## trl1 tRNA ligase 1 in Schizosaccharomyces pombe

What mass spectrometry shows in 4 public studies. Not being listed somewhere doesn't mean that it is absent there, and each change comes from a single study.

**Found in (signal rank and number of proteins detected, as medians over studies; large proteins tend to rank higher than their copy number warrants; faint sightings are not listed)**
cultured cells: no. 2000 of 3600 (1 study)

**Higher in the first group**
thiamine (6 h, slp1 repression) vs 0 h [fission yeast p41-nmt1:slp1 cells grown in EMM]: 1.9-fold (n=4)
phosphate starvation for 12 h vs phosphate-replete medium [culture medium of Schizosaccharomyces pombe cells grown in defined synthetic medium for 12 h]: 3.6-fold (n=3)

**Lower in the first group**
thiamine (5 h, slp1 repression) vs 0 h [fission yeast p41-nmt1:slp1 cells grown in EMM]: 1.6-fold (n=4)
phosphate-free medium for 8 h vs before starvation [Schizosaccharomyces pombe whole-cell lysates]: 1.4-fold
phosphate-free medium for 12 h vs before starvation [Schizosaccharomyces pombe whole-cell lysates]: 1.6-fold
phosphate-free medium for 24 h vs before starvation [Schizosaccharomyces pombe whole-cell lysates]: 2-fold